Title: Homo sapiens TINF2 (TERF1-interacting nuclear factor 2)

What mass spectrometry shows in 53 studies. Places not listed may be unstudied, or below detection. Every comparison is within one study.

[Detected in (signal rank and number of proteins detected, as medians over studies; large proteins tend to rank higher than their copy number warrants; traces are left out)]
• MDA-MB-468 cells  #4500 of 11000 (1 study)
• CD4+ T cells  #3800 of 7700 (1 study)
• HaCaT cells  #3600 of 6600 (1 study)
• HaCaT cells (Homo sapiens with Human alphaherpesvirus 1)  #3600 of 6600 (1 study)
• cancer cell lines  #3900 of 7300 (1 study)
• trophectoderm-like cells  #4300 of 8600 (1 study)
• T cells  #3700 of 5400 (1 study)
• fibroblasts  #4400 of 7300 (1 study)
• HEK293 cells  #5400 of 11000 (1 study)
• fibroblasts (Homo sapiens with Murine respirovirus)  #4500 of 7300 (1 study)
• D283 Med cells  #5200 of 9600 (1 study)
• A2780 cells  #4700 of 7300 (1 study)
• Jurkat cells  #4900 of 7700 (1 study)
• fibroblasts (Homo sapiens with human cytomegalovirus)  #4600 of 6600 (1 study)
• fibroblasts (Homo sapiens with Human betaherpesvirus 5)  #4700 of 6900 (1 study)
• LS180 cells  #6000 of 11000 (1 study)
• iPSC-derived dopaminergic neurons  #5400 of 8800 (1 study)
• NCI-H2030 cells  #5200 of 7900 (1 study)
• Huh7 cells  #5600 of 9000 (2 studies, 4900 to 6300)
• HFFF-TERT fibroblasts (Homo sapiens with human cytomegalovirus)  #5000 of 7300 (1 study)
• HFFF-TERT fibroblasts (Homo sapiens with Human betaherpesvirus 5)  #5300 of 7800 (1 study)
• OCI-Ly1 cells  #5400 of 7900 (1 study)
• induced pluripotent stem cells  #5700 of 8800 (2 studies, 5200 to 6200)
• SH-SY5Y cells  #5700 of 8400 (1 study)
• Merkel cell carcinoma xenograft tumor (Homo sapiens with Mus musculus)  #6500 of 11000 (1 study)
• NCI-H929 cells  #5800 of 8500 (1 study)
• JJN-3 cells  #5900 of 8400 (1 study)
• IMR-90 cells  #6100 of 8800 (1 study)
• 1321N1 cells  #6900 of 11000 (1 study)
• HCT116 cells  #6900 of 11000 (1 study)
• NCI-H660 cells  #6600 of 9500 (1 study)
• iPSC-derived cardiomyocytes  #7600 of 11000 (1 study)

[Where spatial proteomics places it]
• nucleus  NCI-H1568 cells, NCI-H2009 cells, HEK293 cells, iNeurons
• nucleus, including speckles  HCC827 cells, U251 cells

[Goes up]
• iPSC 201B7 vs parental dermal fibroblasts — human induced pluripotent stem cells 201B7 vs human dermal fibroblasts HDF1388 in culture — 1.5x (n=3)
• day 5 vs day 0 of doxycycline-induced NGN3 differentiation — human NGN3-inducible iPSC-derived neurons (NGN3m line) differentiated in culture — 2.2x (n=3)
• co-culture with neural progenitor cells vs spheroids alone — human MCF-7 breast cancer cells FACS-sorted from 3D spheroids — 1.4x (n=4)
• long-term estrogen-deprived (LTED) cells in their own estrogen-free medium vs parental cells in normal medium — human MCF7 breast cancer cells — 1.7x (n=3)
• tamoxifen-resistant (TAMR) cells with 4-hydroxytamoxifen vs parental cells in normal medium — human MCF7 breast cancer cells — 1.7x (n=3)

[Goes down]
• 6 Gy irradiation (48 h) vs untreated, in PBRM1 knockout cells — human 1BR3-hTERT immortalized fibroblasts — 1.6x (n=2)
• influenza A virus infection (18 h) vs mock — human A549 cells — 1.5x (n=3)
• EBV infection (4 days) vs uninfected — primary B cells isolated from human peripheral blood and cultured — 1.6x (n=3)
• EBV infection (7 days) vs uninfected — primary B cells isolated from human peripheral blood and cultured — 1.7x (n=3)
• EBV infection (14 days) vs uninfected — primary B cells isolated from human peripheral blood and cultured — 1.8x (n=3)
• EBV infection (28 days) vs uninfected — primary B cells isolated from human peripheral blood and cultured — 1.7x (n=3)
• Q-VD-OPh vs DMSO vehicle — normal human epidermal keratinocytes cultured from neonatal foreskin — quantified only in DMSO vehicle (n=3)
• COX6B1 knockout vs wild type — human HEK293 cells — 2.1x (n=3)
• 10 µM DUBTAC A1 (48 h) vs DMSO — human Huh7 cells — 1.6x (n=3)
• DMAG-17 (3 days) vs untreated — proliferative early-passage human IMR90 lung fibroblasts — 1.7x (n=3)
• LPS (24 h) vs unstimulated — human iPSC-derived macrophages (KOLF2 line) differentiated in culture — 3.2x (n=3)
• palbociclib (7 days) vs DMSO, in serum-containing medium — human MDA-MB-231 breast cancer cells — 1.6x (n=2)
• palbociclib (7 days) vs DMSO, serum-free medium for the last 24 h — human MDA-MB-231 breast cancer cells — 1.4x (n=3)
• doxycycline-induced EWSR1-FLI1 knockdown vs untreated — human MHH-ES-1 Ewing sarcoma cells with doxycycline-inducible EWSR1-FLI1 shRNA — 1.6x (n=3)
• day 8 vs day 0 of neuronal induction, 2D culture — human ReNcell neural stem cells differentiated into neurons — 1.4x (n=2)
• day 18 vs day 0 of neuronal induction, 2D culture — human ReNcell neural stem cells differentiated into neurons — 1.6x (n=2)
• hypoxia vs normoxia, both at pH 6.4 — human SW1222 colorectal cancer cells — 2.2x (n=3)

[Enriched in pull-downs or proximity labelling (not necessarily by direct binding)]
• nucleosome pull-down vs empty beads — streptavidin-bead pull-downs from human HEK293T cell lysate — quantified only in nucleosome (n=3)
• chromatosome (unmodified H1.2) pull-down vs empty beads — streptavidin-bead pull-downs from human HEK293T cell lysate — quantified only in chromatosome unmodified (n=3)
• anti-SUMO2/3 IP vs control IgG IP, in SENP3 knockout cells — immunoprecipitates from human U2OS cells — quantified only in KO SUMO2/3 IP (n=3)
• TRF2 ChIP vs IgG ChIP — anti-telomere-factor ChIP pull-downs of crosslinked chromatin from human U2OS cells — quantified only in TRF2 ChIP (n=4)
• telomere-targeting sgRNA vs GAL4 control sgRNA — dCas9-GFP pull-downs of crosslinked chromatin from human U2OS cells — 100x (n=4)

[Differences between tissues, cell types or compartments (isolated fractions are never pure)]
• nucleus vs cytosol, resting cells — Homo sapiens CD4+ T cells — 9.1x higher (n=3)
• nuclear fraction vs cytoplasmic fraction — Homo sapiens HEK293F cells — quantified only in nucleus input (n=4)
• nucleus vs whole cell input — human neural stem cells — 3.5x higher (n=4)

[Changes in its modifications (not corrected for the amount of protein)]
• S295 phosphorylation (Q9BSI4): 30 min anti-IgM stimulation vs unstimulated, both with DMSO solvent — human BL-2 Burkitt lymphoma cells — 1.4x higher (n=2)
• S295 phosphorylation (Q9BSI4): 10% serum (10 min) vs untreated — human cardiac myocytes (HCM) in culture — 2.2x higher (n=4)
• S295 phosphorylation (Q9BSI4): 10% serum (10 min) vs untreated — human DLD-1 cells — 1.7x higher (n=4)
• S295 phosphorylation (Q9BSI4): SCF (8 min) vs untreated — human skin-derived mast cells cultured from skin — 2.6x higher (n=3)
• S295 phosphorylation (Q9BSI4): SCF (8 min) vs untreated — human skin-derived mast cells cultured from foreskin tissue — 2.6x higher (n=3)
• S330 phosphorylation (Q9BSI4): Prostetin (250 nM, 1 h) vs DMSO, both stimulated with bFGF — human D425 medulloblastoma cells — 1.9x lower (n=3)
• S330 phosphorylation (Q9BSI4): 10% serum (10 min) vs untreated — human DLD-1 cells — 2.4x lower (n=4)
• T297 phosphorylation (Q9BSI4): DYRK1B-SFB overexpression (doxycycline, 36 h) vs DYRK1B control line — human RPE1 epithelial cells — 2.5x higher (n=2)